# I1MY38 Histidine kinase/HSP90-like ATPase domain-containing protein in Glycine max

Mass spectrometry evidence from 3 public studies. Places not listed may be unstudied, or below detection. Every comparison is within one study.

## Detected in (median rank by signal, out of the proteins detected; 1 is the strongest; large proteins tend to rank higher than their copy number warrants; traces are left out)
alternative protein food: no. 1500 of 4300 (1 study)
leaf: no. 2000 of 7200 (1 study)
seed: no. 2000 of 3500 (1 study)